**SDCBP2 (Syndecan binding protein 2), Sus scrofa**

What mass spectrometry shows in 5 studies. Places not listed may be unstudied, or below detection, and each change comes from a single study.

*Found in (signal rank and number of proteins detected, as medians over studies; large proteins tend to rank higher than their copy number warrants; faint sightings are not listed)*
• IPEC-J2 cells	no. 380 of 2000 (1 study)
• IPEC-J2 cells (Sus scrofa with Salmonella enterica)	no. 600 of 2100 (1 study)
• stomach fundus	no. 820 of 2400 (1 study)
• cecum	no. 1200 of 3500 (1 study)
• jejunum	no. 1200 of 3500 (1 study)
• distal colon	no. 1700 of 3200 (1 study)
• pancreatic ductal organoids	no. 3000 of 8300 (1 study)
• stomach pylorus	no. 2000 of 3000 (1 study)
• ileum	no. 2100 of 3300 (1 study)

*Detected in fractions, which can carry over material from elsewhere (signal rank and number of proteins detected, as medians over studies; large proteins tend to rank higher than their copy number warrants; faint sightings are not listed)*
• seminal plasma, extracellular vesicles	no. 210 of 1400 (2 studies, 75 to 340)